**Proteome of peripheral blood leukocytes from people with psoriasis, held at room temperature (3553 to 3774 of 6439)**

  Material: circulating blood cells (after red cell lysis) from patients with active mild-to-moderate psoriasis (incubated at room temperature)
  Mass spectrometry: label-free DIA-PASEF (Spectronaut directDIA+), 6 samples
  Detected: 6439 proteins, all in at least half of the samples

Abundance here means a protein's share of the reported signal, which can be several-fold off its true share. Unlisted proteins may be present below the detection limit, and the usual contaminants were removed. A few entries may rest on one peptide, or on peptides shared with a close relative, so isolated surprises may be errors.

RPS6KA2: 13 ppm; NUDT16L1: 13 ppm; DUSP22: 13 ppm; CD38: 13 ppm; KLHL22: 13 ppm; TJAP1: 12 ppm; ABHD5: 12 ppm; ATG9A: 12 ppm; MIER1: 12 ppm; ACACA: 12 ppm; VEZF1: 12 ppm; RNMT: 12 ppm; MCEE: 12 ppm; CCDC47: 12 ppm; MED24: 12 ppm; SEH1L: 12 ppm; RIC8A: 12 ppm; TRIM5: 12 ppm; MCM5: 12 ppm; PRKACA: 12 ppm; TJP2: 12 ppm; MRPL47: 12 ppm; MCCC1: 12 ppm; MRPL13: 12 ppm; SMU1: 12 ppm.
SEC24A: 12 ppm; UBXN7: 12 ppm; AASDHPPT: 12 ppm; TUBG1: 12 ppm; CYSTM1: 12 ppm; INTS13: 12 ppm; DICER1: 12 ppm; JAK1: 12 ppm; SNX20: 12 ppm; NAA80: 12 ppm; LRCH1: 12 ppm; SH3BGRL2: 12 ppm; GTF3C5: 12 ppm; CST3: 12 ppm; BUD13: 12 ppm; RABGAP1L: 12 ppm; UPF2: 12 ppm; SP1: 12 ppm; ACOT11: 12 ppm; TMEM120A: 12 ppm; BNIP2: 12 ppm; RBM12B: 12 ppm; CPQ: 12 ppm; CLEC1B: 12 ppm; PRPF38B: 12 ppm.
IGHG4: 12 ppm; RNASEK: 12 ppm; EXOSC7: 12 ppm; PTGR2: 12 ppm; NDUFA11: 12 ppm; BTD: 12 ppm; NCOR1: 12 ppm; PIH1D1: 12 ppm; OPLAH: 12 ppm; RBKS: 12 ppm; ARID2: 12 ppm; C7orf25: 12 ppm; HDLBP: 12 ppm; SFXN3: 12 ppm; VMA12: 12 ppm; RPS6KB2: 12 ppm; UBXN1: 12 ppm; SERPINE1: 12 ppm; SETD3: 12 ppm; XRCC4: 12 ppm; STX6: 12 ppm; WLS: 12 ppm; RPS6KB1: 12 ppm; SNRNP27: 12 ppm; BOD1L1: 12 ppm.
ZNF706: 12 ppm; YES1: 12 ppm; PI4KB: 12 ppm; MCTP2: 12 ppm; CLPP: 12 ppm; GOLGA2: 12 ppm; KIN: 12 ppm; HDHD3: 12 ppm; MS4A1: 12 ppm; STRN3: 12 ppm; CGAS: 12 ppm; RPL23: 12 ppm; ITCH: 12 ppm; TRIM4: 12 ppm; EMC7: 12 ppm; SERINC3: 12 ppm; NPEPL1: 12 ppm; KCNAB1: 12 ppm; FAAH: 12 ppm; NUP153: 12 ppm; MRPL58: 12 ppm; ARAP2: 12 ppm; RANBP9: 12 ppm; MYL6B: 12 ppm; PHF6: 12 ppm.
CD84: 12 ppm; CDC123: 12 ppm; CWC27: 12 ppm; EXOSC4: 12 ppm; SPRYD3: 12 ppm; STRN4: 12 ppm; DNAJC19: 12 ppm; PIGS: 12 ppm; JAML: 12 ppm; TMC6: 12 ppm; PARP14: 12 ppm; DENND10: 12 ppm; NAGLU: 12 ppm; SMARCB1: 12 ppm; MAPK9: 12 ppm; DNTTIP1: 12 ppm; RABGEF1: 12 ppm; AQR: 12 ppm; LMAN2L: 12 ppm; KGD4: 12 ppm; TXLNA: 12 ppm; XPO6: 12 ppm; PSPH: 12 ppm; TEX264: 12 ppm; GOLPH3: 12 ppm.
IGLV1-51: 12 ppm; RERE: 12 ppm; ACOT7: 12 ppm; SEL1L: 12 ppm; AGT: 12 ppm; TMEM214: 12 ppm; PLA2G4A: 12 ppm; BCAS3: 12 ppm; MFN2: 12 ppm; HLA-F: 12 ppm; TASOR: 12 ppm; UBQLN2: 12 ppm; NUDT18: 12 ppm; CNOT6L: 12 ppm; BLOC1S5: 12 ppm; TMEM123: 12 ppm; DTD1: 12 ppm; DNPH1: 12 ppm; FAM50A: 11 ppm; NGLY1: 11 ppm; CPVL: 11 ppm; EIF2D: 11 ppm; IGHV1-69D/IGHV1-3/IGHV1-69/…: 11 ppm; RAP2C: 11 ppm; TBC1D22A: 11 ppm.
ARL11: 11 ppm; UHRF2: 11 ppm; CD163: 11 ppm; IRF9: 11 ppm; PANK2: 11 ppm; TXNRD2: 11 ppm; TXNIP: 11 ppm; ASNS: 11 ppm; SAP130: 11 ppm; PPOX: 11 ppm; THEM6: 11 ppm; CRNKL1: 11 ppm; CIAO3: 11 ppm; STK3: 11 ppm; OAS2: 11 ppm; MEN1: 11 ppm; CCDC88A: 11 ppm; MRPL54: 11 ppm; FBXL18: 11 ppm; AKAP12: 11 ppm; DHX38: 11 ppm; SCAMP4: 11 ppm; TBC1D10A: 11 ppm; RBM6: 11 ppm; DNAJC11: 11 ppm.
PUM2: 11 ppm; KIAA0040: 11 ppm; UBE2A: 11 ppm; TRIM56: 11 ppm; MAD1L1: 11 ppm; MAOB: 11 ppm; MYD88: 11 ppm; LDAH: 11 ppm; UBE2Q1: 11 ppm; DAP3: 11 ppm; P2RX1: 11 ppm; ECE1: 11 ppm; DOP1B: 11 ppm; TGOLN2: 11 ppm; UNC119B: 11 ppm; ABCF2: 11 ppm; IPO4: 11 ppm; GOLM2: 11 ppm; SPAST: 11 ppm; TAPT1: 11 ppm; RAPGEF2: 11 ppm; ZFP91: 11 ppm; LYST: 11 ppm; PRDM16: 11 ppm; ARAP3: 11 ppm.
TRAP1: 11 ppm; CHMP7: 11 ppm; MAP4K1: 11 ppm; GNPAT: 11 ppm; RILP: 11 ppm; UBXN6: 11 ppm; KIAA2013: 11 ppm; ARL2BP: 11 ppm; SUGP1: 11 ppm; SHPK: 11 ppm; TPSB2/TPSAB1: 11 ppm; VAV3: 11 ppm; MTMR6: 11 ppm; FN3KRP: 11 ppm; ILKAP: 11 ppm; TMEM11: 11 ppm; GFM1: 11 ppm; CARMIL2: 11 ppm; PHOSPHO1: 11 ppm; COMMD3: 11 ppm; AHSG: 11 ppm; PRP4K: 11 ppm.